== XP_003130317.3 laminin subunit beta-1, Sus scrofa ==

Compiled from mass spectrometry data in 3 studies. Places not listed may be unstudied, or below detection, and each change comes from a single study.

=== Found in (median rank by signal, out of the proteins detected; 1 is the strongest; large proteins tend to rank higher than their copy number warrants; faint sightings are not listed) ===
- skeletal muscle (thigh)  no. 180 of 1700 (1 study)
- skeletal muscle (upper arm)  no. 210 of 1600 (1 study)
- skeletal muscle  no. 300 of 1800 (2 studies, 190 to 400)
- heart  no. 300 of 1300 (2 studies, 270 to 330)
- biceps femoris muscle  no. 300 of 910 (1 study)
- triceps brachii muscle  no. 340 of 950 (1 study)
- muscle satellite cells  no. 1600 of 2700 (1 study)

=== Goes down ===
- satellite cells isolated from skeletal muscle of 3-day-old pigs and expanded in culture | differentiated vs proliferating, DMD | 4× (n=4)
- skeletal muscle of domestic pigs | DMD exon 52 deletion vs wild type, 4 months old | 1.6× (n=4)